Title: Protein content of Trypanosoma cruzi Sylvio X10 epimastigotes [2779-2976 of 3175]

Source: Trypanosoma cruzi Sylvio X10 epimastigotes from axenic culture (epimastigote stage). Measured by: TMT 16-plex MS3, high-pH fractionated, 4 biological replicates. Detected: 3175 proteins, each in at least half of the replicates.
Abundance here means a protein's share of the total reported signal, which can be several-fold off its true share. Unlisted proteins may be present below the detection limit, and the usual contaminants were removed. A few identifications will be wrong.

{"Gene name": "C4B63_2g305", "Name": "Uncharacterized protein", "Amount (ppm)": 31}
{"Gene name": "C4B63_278g5", "Name": "Threonylcarbamoyladenosine tRNA methylthiotransferase", "Amount (ppm)": 31}
{"Gene name": "C4B63_235g11", "Name": "Transmembrane protein", "Amount (ppm)": 31}
{"Gene name": "Tc00.1047053507541.30", "Name": "non-specific serine/threonine protein kinase", "Amount (ppm)": 31}
{"Gene name": "MOQ_009325", "Name": "C2 NT-type domain-containing protein", "Amount (ppm)": 31}
{"Gene name": "C4B63_55g26", "Name": "Mitochondrial DNA topoisomerase II", "Amount (ppm)": 30}
{"Gene name": "C3747_742g32c", "Name": "Putative monothiol glutaredoxin", "Amount (ppm)": 30}
{"Gene name": "TCDM_05278", "Name": "ethanolamine-phosphate cytidylyltransferase", "Amount (ppm)": 30}
{"Gene name": "C4B63_47g81", "Name": "Uncharacterized protein", "Amount (ppm)": 30}
{"Gene name": "C4B63_45g1143c", "Name": "Succinate dehydrogenase assembly factor 4, mitochondrial", "Amount (ppm)": 30}
{"Gene name": "TCDM_03244", "Name": "Flagellum-adhesion glycoprotein", "Amount (ppm)": 30}
{"Gene name": "TCDM_06430", "Name": "Trans-sialidase", "Amount (ppm)": 30}
{"Gene name": "C4B63_13g1708c", "Name": "Putative iron-sulfur cluster assembly protein", "Amount (ppm)": 30}
{"Gene name": "C3747_7g360", "Name": "Putative cdc2-related kinase 1", "Amount (ppm)": 30}
{"Gene name": "C3747_23g327", "Name": "Putative carnitine O-acetyltransferase", "Amount (ppm)": 30}
{"Gene name": "C3747_108g182", "Name": "Putative retrotransposon hot spot (RHS) protein", "Amount (ppm)": 30}
{"Gene name": "ECC02_002376", "Name": "TATA-binding protein interacting (TIP20) domain-containing protein", "Amount (ppm)": 30}
{"Gene name": "C4B63_56g38", "Name": "Enoyl-[acyl-carrier-protein] reductase, mitochondrial", "Amount (ppm)": 30}
{"Gene name": "C3747_252g24", "Name": "Uncharacterized protein", "Amount (ppm)": 30}
{"Gene name": "C4B63_52g133", "Name": "Putative kinesin-like protein", "Amount (ppm)": 30}
{"Gene name": "TCDM_05301", "Name": "AN1-type domain-containing protein", "Amount (ppm)": 30}
{"Gene name": "C4B63_86g5", "Name": "Putative katanin", "Amount (ppm)": 30}
{"Gene name": "C4B63_96g92", "Name": "Putative retrotransposon hot spot protein (RHS,)", "Amount (ppm)": 30}
{"Gene name": "C4B63_40g112", "Name": "Uncharacterized protein", "Amount (ppm)": 30}
{"Gene name": "C4B63_1g665", "Name": "Mucin-associated surface protein (MASP)", "Amount (ppm)": 30}
{"Gene name": "Tc00.1047053509245.10", "Name": "Uncharacterized protein", "Amount (ppm)": 30}
{"Gene name": "Tc00.1047053503555.20", "Name": "Uncharacterized protein", "Amount (ppm)": 30}
{"Gene name": "C3747_115g193", "Name": "HECT domain-containing protein", "Amount (ppm)": 30}
{"Gene name": "Tc00.1047053508723.24", "Name": "J domain-containing protein", "Amount (ppm)": 29}
{"Gene name": "TCDM_01610", "Name": "Phosphoglycerate mutase", "Amount (ppm)": 29}
{"Gene name": "TCDM_00998", "Name": "Uncharacterized protein", "Amount (ppm)": 29}
{"Gene name": "MOQ_005116", "Name": "RING-type E3 ubiquitin transferase (cysteine targeting)", "Amount (ppm)": 29}
{"Gene name": "C4B63_23g264", "Name": "6-phosphofructo-2-kinase 1", "Amount (ppm)": 29}
{"Gene name": "ECC02_004722", "Name": "USP domain-containing protein", "Amount (ppm)": 29}
{"Gene name": "Q8MZQ5", "Name": "Gp72 protein", "Amount (ppm)": 29}
{"Gene name": "C3747_68g128", "Name": "Flagellar Member 7", "Amount (ppm)": 29}
{"Gene name": "C4B63_87g5", "Name": "Transmembrane 9 superfamily member", "Amount (ppm)": 29}
{"Gene name": "C4B63_354g14", "Name": "Putative retrotransposon hot spot (RHS) protein", "Amount (ppm)": 29}
{"Gene name": "C4B63_44g129", "Name": "PPM-type phosphatase domain-containing protein", "Amount (ppm)": 29}
{"Gene name": "TCDM_09507", "Name": "Uncharacterized protein", "Amount (ppm)": 29}
{"Gene name": "C4B63_17g198", "Name": "DUF4200 domain-containing protein", "Amount (ppm)": 29}
{"Gene name": "ECC02_000501", "Name": "Uncharacterized protein", "Amount (ppm)": 29}
{"Gene name": "C4B63_4g341", "Name": "Putative GPI-anchor transamidase subunit 8 (GPI8)", "Amount (ppm)": 29}
{"Gene name": "MOQ_005684", "Name": "Serine/threonine-protein phosphatase", "Amount (ppm)": 29}
{"Gene name": "C4B63_18g284", "Name": "Translin-associated factor X-interacting protein 1 N-terminal domain-containing protein", "Amount (ppm)": 29}
{"Gene name": "TCDM_00470", "Name": "Uncharacterized protein", "Amount (ppm)": 29}
{"Gene name": "C4B63_12g297", "Name": "SURP motif domain-containing protein", "Amount (ppm)": 29}
{"Gene name": "ECC02_012267", "Name": "Glyceraldehyde 3-phosphate dehydrogenase NAD(P) binding domain-containing protein", "Amount (ppm)": 29}
{"Gene name": "C4B63_2g346", "Name": "Uncharacterized protein", "Amount (ppm)": 29}
{"Gene name": "C4B63_80g59", "Name": "Putative retrotransposon hot spot protein (RHS,)", "Amount (ppm)": 29}
{"Gene name": "TCDM_03927", "Name": "Protein kinase", "Amount (ppm)": 29}
{"Gene name": "TCDM_01901", "Name": "Oxidation resistance protein 1", "Amount (ppm)": 29}
{"Gene name": "Tc00.1047053510305.50", "Name": "Uncharacterized protein", "Amount (ppm)": 29}
{"Gene name": "C3747_228g33", "Name": "Plasma membrane ATPase", "Amount (ppm)": 29}
{"Gene name": "TCDM_00427", "Name": "Glycylpeptide N-tetradecanoyltransferase", "Amount (ppm)": 29}
{"Gene name": "MOQ_006274", "Name": "Secretory carrier-associated membrane protein", "Amount (ppm)": 29}
{"Gene name": "C4B63_34g106", "Name": "Uncharacterized protein", "Amount (ppm)": 28}
{"Gene name": "C4B63_40g33", "Name": "Proteasome inhibitor PI31 subunit", "Amount (ppm)": 28}
{"Gene name": "C4B63_28g179", "Name": "C2H2-type domain-containing protein", "Amount (ppm)": 28}
{"Gene name": "C3747_50g161", "Name": "FAM91 N-terminal domain-containing protein", "Amount (ppm)": 28}
{"Gene name": "MOQ_000118", "Name": "Basal body component, putative", "Amount (ppm)": 28}
{"Gene name": "Tc00.1047053510243.80", "Name": "Histone chaperone domain-containing protein", "Amount (ppm)": 28}
{"Gene name": "TCDM_05474", "Name": "Uncharacterized protein", "Amount (ppm)": 28}
{"Gene name": "C4B63_23g234", "Name": "Putative inosine-adenosine-guanosine-nucleosidehydrolase", "Amount (ppm)": 28}
{"Gene name": "C3747_13g183", "Name": "Nodulin-like domain-containing protein", "Amount (ppm)": 28}
{"Gene name": "C4B63_72g82", "Name": "Uncharacterized protein", "Amount (ppm)": 28}
{"Gene name": "C4B63_19g83", "Name": "Regulatory-associated protein of TOR1", "Amount (ppm)": 28}
{"Gene name": "ECC02_001948", "Name": "WW domain-containing protein", "Amount (ppm)": 28}
{"Gene name": "C4B63_20g708c", "Name": "Dynein light chain roadblock", "Amount (ppm)": 28}
{"Gene name": "C4B63_9g501", "Name": "Mucin-associated surface protein (MASP)", "Amount (ppm)": 28}
{"Gene name": "TCDM_06645", "Name": "Flagellum attachment zone protein 13", "Amount (ppm)": 28}
{"Gene name": "Tc00.1047053509033.80", "Name": "Chromatin target of PRMT1 protein C-terminal domain-containing protein", "Amount (ppm)": 28}
{"Gene name": "C3747_18g155", "Name": "Serine/threonine-protein phosphatase 4 regulatory subunit 1", "Amount (ppm)": 28}
{"Gene name": "C4B63_83g70", "Name": "Uncharacterized protein", "Amount (ppm)": 28}
{"Gene name": "C4B63_75g99", "Name": "Putative retrotransposon hot spot (RHS) protein", "Amount (ppm)": 28}
{"Gene name": "C3747_9g96", "Name": "Xrn1 N-terminal domain-containing protein", "Amount (ppm)": 28}
{"Gene name": "Tc00.1047053507143.10", "Name": "Signal peptidase complex subunit 3", "Amount (ppm)": 28}
{"Gene name": "ECC02_013473", "Name": "Histidine kinase DNA gyrase B HSP90 like ATPase", "Amount (ppm)": 28}
{"Gene name": "Tc00.1047053511635.60", "Name": "Ankyrin repeat protein", "Amount (ppm)": 27}
{"Gene name": "TCDM_04999", "Name": "SMP-LTD domain-containing protein", "Amount (ppm)": 27}
{"Gene name": "C3747_246g26", "Name": "Cyclic nucleotide-binding domain-containing protein", "Amount (ppm)": 27}
{"Gene name": "TCDM_05131", "Name": "WW domain-containing protein", "Amount (ppm)": 27}
{"Gene name": "C4B63_10g116", "Name": "Flagellar Member 6", "Amount (ppm)": 27}
{"Gene name": "TCDM_00414", "Name": "Cilia- and flagella-associated protein 58 central coiled coil domain-containing protein", "Amount (ppm)": 27}
{"Gene name": "C3747_158g71", "Name": "RAB GDP dissociation inhibitor alpha", "Amount (ppm)": 27}
{"Gene name": "C4B63_111g36", "Name": "non-specific serine/threonine protein kinase", "Amount (ppm)": 27}
{"Gene name": "C3747_168g405c", "Name": "Uncharacterized protein", "Amount (ppm)": 27}
{"Gene name": "C4B63_20g195", "Name": "C2HC/C3H-type domain-containing protein", "Amount (ppm)": 27}
{"Gene name": "Tc00.1047053511127.360", "Name": "Bardet-Biedl syndrome 8 protein", "Amount (ppm)": 27}
{"Gene name": "C4B63_16g148", "Name": "Putative vesicle transport v-SNARE 11", "Amount (ppm)": 27}
{"Gene name": "KAP3", "Name": "Kinetoplast DNA-associated protein 3", "Amount (ppm)": 27}
{"Gene name": "ECC02_004529", "Name": "Uncharacterized protein", "Amount (ppm)": 27}
{"Gene name": "Tc00.1047053507951.160", "Name": "Succinate dehydrogenase flavoprotein subunit", "Amount (ppm)": 27}
{"Gene name": "ECC02_002542", "Name": "Retrotransposon hot spot (RHS) protein", "Amount (ppm)": 27}
{"Gene name": "C3747_193g31", "Name": "Ubiquitin-fold modifier-conjugating enzyme 1", "Amount (ppm)": 27}
{"Gene name": "TCDM_01226", "Name": "SET domain-containing protein", "Amount (ppm)": 27}
{"Gene name": "C3747_60g97", "Name": "Leucine-rich repeat protein (LRRP)", "Amount (ppm)": 27}
{"Gene name": "C4B63_339g2", "Name": "Putative cytidine deaminase-like protein", "Amount (ppm)": 27}
{"Gene name": "C3747_481g9", "Name": "Putative retrotransposon hot spot (RHS) protein", "Amount (ppm)": 26}
{"Gene name": "TCDM_05212", "Name": "Uncharacterized protein", "Amount (ppm)": 26}
{"Gene name": "C4B63_14g92", "Name": "Saposin B-type domain-containing protein", "Amount (ppm)": 26}
{"Gene name": "C4B63_87g12", "Name": "Putative cytochrome c1, heme protein, mitochondrial", "Amount (ppm)": 26}
{"Gene name": "TCDM_07197", "Name": "GTP-binding elongation factor Tu family", "Amount (ppm)": 26}
{"Gene name": "C4B63_6g100", "Name": "Putative calmodulin", "Amount (ppm)": 26}
{"Gene name": "C4B63_187g2", "Name": "RRM domain-containing protein", "Amount (ppm)": 26}
{"Gene name": "ECC02_001644", "Name": "Enoyl reductase (ER) domain-containing protein", "Amount (ppm)": 26}
{"Gene name": "TCDM_08628", "Name": "Serine/threonine protein phosphatase", "Amount (ppm)": 26}
{"Gene name": "TCDM_06548", "Name": "Dolichyl-P-Man:GDP-Man5GlcNAc2-PP-dolichyl alpha-1,3-mannosyltransferase", "Amount (ppm)": 26}
{"Gene name": "TCDM_03239", "Name": "Endonuclease G", "Amount (ppm)": 26}
{"Gene name": "ECC02_001507", "Name": "Ubiquitin-like domain-containing protein", "Amount (ppm)": 26}
{"Gene name": "MOQ_010059", "Name": "Proteasome regulatory non-ATPase subunit 6, putative", "Amount (ppm)": 26}
{"Gene name": "TCDM_09593", "Name": "Trans-sialidase", "Amount (ppm)": 26}
{"Gene name": "C4B63_7g397", "Name": "Non-specific serine/threonine protein kinase", "Amount (ppm)": 26}
{"Gene name": "Tc00.1047053508899.110", "Name": "Actin-related protein 2, putative", "Amount (ppm)": 26}
{"Gene name": "C3747_356g29", "Name": "Transcription factor Pcc1", "Amount (ppm)": 25}
{"Gene name": "TCDM_05573", "Name": "ABC transporter", "Amount (ppm)": 25}
{"Gene name": "TCDM_08564", "Name": "Uncharacterized protein", "Amount (ppm)": 25}
{"Gene name": "TCDM_09164", "Name": "PUB domain-containing protein", "Amount (ppm)": 25}
{"Gene name": "TCDM_06211", "Name": "Uncharacterized protein", "Amount (ppm)": 25}
{"Gene name": "C4B63_391g13", "Name": "Putative Ubiquitin-like modifier-activating enzyme ATG7", "Amount (ppm)": 25}
{"Gene name": "C4B63_138g38", "Name": "Uncharacterized protein", "Amount (ppm)": 25}
{"Gene name": "C3747_51g242", "Name": "Uncharacterized protein", "Amount (ppm)": 25}
{"Gene name": "C4B63_3g1102", "Name": "OTU domain-containing protein", "Amount (ppm)": 25}
{"Gene name": "TCDM_07636", "Name": "C2HC/C3H-type domain-containing protein", "Amount (ppm)": 25}
{"Gene name": "C3747_10g289", "Name": "Calmodulin", "Amount (ppm)": 25}
{"Gene name": "TCDM_01199", "Name": "Vacuolar protein sorting-associated protein", "Amount (ppm)": 25}
{"Gene name": "Tc00.1047053510877.110", "Name": "Vps52 coiled-coil domain-containing protein", "Amount (ppm)": 25}
{"Gene name": "C4B63_61g133", "Name": "Putative kinesin", "Amount (ppm)": 25}
{"Gene name": "TCDM_08788", "Name": "ATPase", "Amount (ppm)": 25}
{"Gene name": "C4B63_24g183", "Name": "Engulfment and cell motility domain-containing protein", "Amount (ppm)": 25}
{"Gene name": "ECC02_003625", "Name": "Calpain catalytic domain-containing protein", "Amount (ppm)": 25}
{"Gene name": "C4B63_10g280", "Name": "Putative dihydrolipoamide dehydrogenase", "Amount (ppm)": 25}
{"Gene name": "TCDM_01990", "Name": "Secretory carrier-associated membrane protein", "Amount (ppm)": 25}
{"Gene name": "Tc00.1047053506945.200", "Name": "Mago nashi-like protein, putative", "Amount (ppm)": 25}
{"Gene name": "TCDM_14415", "Name": "Dynein light chain roadblock", "Amount (ppm)": 25}
{"Gene name": "MOQ_004543", "Name": "Trans-sialidase, putative", "Amount (ppm)": 25}
{"Gene name": "Tc00.1047053508815.140", "Name": "Protein transport protein sec13, putative", "Amount (ppm)": 25}
{"Gene name": "Tc00.1047053506583.10", "Name": "Small nuclear ribonucleoprotein, putative", "Amount (ppm)": 25}
{"Gene name": "C4B63_55g66", "Name": "Amidase domain-containing protein", "Amount (ppm)": 25}
{"Gene name": "C4B63_7g422", "Name": "Dihydropteridine reductase", "Amount (ppm)": 25}
{"Gene name": "MOQ_004464", "Name": "glycerol kinase", "Amount (ppm)": 24}
{"Gene name": "C4B63_43g1033c", "Name": "Uncharacterized protein", "Amount (ppm)": 24}
{"Gene name": "C4B63_144g23", "Name": "Uncharacterized protein", "Amount (ppm)": 24}
{"Gene name": "C3747_60g59", "Name": "SKP1-like protein", "Amount (ppm)": 24}
{"Gene name": "Tc00.1047053511717.20", "Name": "Serine/threonine-protein phosphatase 2A 55 kDa regulatory subunit B", "Amount (ppm)": 24}
{"Gene name": "C3747_63g149", "Name": "Putative phosphomannomutase-like protein", "Amount (ppm)": 24}
{"Gene name": "Tc00.1047053506337.10", "Name": "Vacuolar protein sorting-associated protein-like, putative", "Amount (ppm)": 24}
{"Gene name": "MOQ_002315", "Name": "Dynein heavy chain, putative", "Amount (ppm)": 24}
{"Gene name": "TCDM_06512", "Name": "Uncharacterized protein", "Amount (ppm)": 24}
{"Gene name": "C4B63_16g329", "Name": "MYCBP-associated protein", "Amount (ppm)": 24}
{"Gene name": "TCDM_04083", "Name": "Hook complex protein, conserved", "Amount (ppm)": 24}
{"Gene name": "C4B63_17g95", "Name": "Vacuolar protein sorting-associated protein 29", "Amount (ppm)": 24}
{"Gene name": "C4B63_32g260", "Name": "B30.2/SPRY domain-containing protein", "Amount (ppm)": 24}
{"Gene name": "TCDM_05168", "Name": "FAD-binding PCMH-type domain-containing protein", "Amount (ppm)": 24}
{"Gene name": "C4B63_80g30", "Name": "FYVE-type domain-containing protein", "Amount (ppm)": 24}
{"Gene name": "C4B63_38g320c", "Name": "CHCH domain-containing protein", "Amount (ppm)": 24}
{"Gene name": "C3747_20g261c", "Name": "Uncharacterized protein", "Amount (ppm)": 24}
{"Gene name": "MOQ_001621", "Name": "Large ribosomal subunit protein mL43", "Amount (ppm)": 24}
{"Gene name": "MOQ_004807", "Name": "Uncharacterized protein", "Amount (ppm)": 24}
{"Gene name": "C4B63_31g107", "Name": "Uncharacterized protein", "Amount (ppm)": 24}
{"Gene name": "Tc00.1047053510073.50", "Name": "Elongation factor 1-gamma (EF-1-gamma), putative", "Amount (ppm)": 24}
{"Gene name": "C4B63_141g33", "Name": "Putative trans-sialidase, Group I", "Amount (ppm)": 24}
{"Gene name": "C4B63_9g391", "Name": "Flagellar attachment zone protein 1 conserved domain-containing protein", "Amount (ppm)": 24}
{"Gene name": "C4B63_17g282", "Name": "SPRY domain-containing protein", "Amount (ppm)": 24}
{"Gene name": "C3747_32g165", "Name": "PSI domain-containing protein", "Amount (ppm)": 24}
{"Gene name": "C4B63_40g31", "Name": "Putative actin-like protein", "Amount (ppm)": 23}
{"Gene name": "Tc00.1047053506869.60", "Name": "Protein kinase, putative", "Amount (ppm)": 23}
{"Gene name": "TCDM_05650", "Name": "Uncharacterized protein", "Amount (ppm)": 23}
{"Gene name": "C4B63_9g248", "Name": "Intraflagellar transport protein 43", "Amount (ppm)": 23}
{"Gene name": "TCTS-193", "Name": "Trans-sialidase homolog", "Amount (ppm)": 23}
{"Gene name": "Tc00.1047053506989.190", "Name": "Lipophosphoglycan biosynthetic protein, putative", "Amount (ppm)": 23}
{"Gene name": "ECC02_008707", "Name": "Basal body protein", "Amount (ppm)": 23}
{"Gene name": "C4B63_128g242c", "Name": "Dynein light chain", "Amount (ppm)": 23}
{"Gene name": "Tc00.1047053508503.100", "Name": "Uncharacterized protein", "Amount (ppm)": 23}
{"Gene name": "C3747_47g91", "Name": "EF-hand domain-containing protein", "Amount (ppm)": 23}
{"Gene name": "Tc00.1047053511291.100", "Name": "Synaptobrevin-type transport protein, putative", "Amount (ppm)": 23}
{"Gene name": "ECC02_000417", "Name": "EF-hand domain-containing protein", "Amount (ppm)": 23}
{"Gene name": "C4B63_7g353", "Name": "Uncharacterized protein", "Amount (ppm)": 23}
{"Gene name": "C3747_9g256", "Name": "Putative radial spoke protein 3", "Amount (ppm)": 23}
{"Gene name": "TCDM_02626", "Name": "Uncharacterized protein", "Amount (ppm)": 23}
{"Gene name": "C4B63_85g66", "Name": "EF-hand domain-containing protein", "Amount (ppm)": 23}
{"Gene name": "C4B63_14g222", "Name": "Uncharacterized protein", "Amount (ppm)": 23}
{"Gene name": "Tc00.1047053509553.30", "Name": "Ribonuclease mar1, putative", "Amount (ppm)": 23}
{"Gene name": "C4B63_2g209", "Name": "Present in the outer mitochondrial membrane proteome 6", "Amount (ppm)": 22}
{"Gene name": "C4B63_94g51", "Name": "Srp40 C-terminal domain-containing protein", "Amount (ppm)": 22}
{"Gene name": "C3747_14g78", "Name": "Mitochondrial RNA binding protein", "Amount (ppm)": 22}
{"Gene name": "C4B63_30g186", "Name": "Uncharacterized protein", "Amount (ppm)": 22}
{"Gene name": "C4B63_55g27", "Name": "Uncharacterized protein", "Amount (ppm)": 22}
{"Gene name": "C3747_58g318", "Name": "Putative transcription activator", "Amount (ppm)": 22}
{"Gene name": "Tc00.1047053504797.20", "Name": "COX assembly mitochondrial protein", "Amount (ppm)": 22}
{"Gene name": "Tc00.1047053506871.40", "Name": "Bardet-Biedl syndrome 9 protein", "Amount (ppm)": 22}
{"Gene name": "C4B63_44g179", "Name": "Putative RNA-binding protein", "Amount (ppm)": 22}
{"Gene name": "TCDM_02333", "Name": "Uncharacterized protein", "Amount (ppm)": 22}
{"Gene name": "TCDM_03029", "Name": "Bardet-Biedl syndrome 7 protein", "Amount (ppm)": 22}
{"Gene name": "C4B63_54g172", "Name": "Coatomer subunit zeta", "Amount (ppm)": 22}
{"Gene name": "TCDM_00146", "Name": "Plant heme peroxidase family profile domain-containing protein", "Amount (ppm)": 22}
{"Gene name": "C4B63_19g201", "Name": "Amino acid tansporter", "Amount (ppm)": 22}
{"Gene name": "C3747_7g412", "Name": "XPC-binding domain-containing protein", "Amount (ppm)": 22}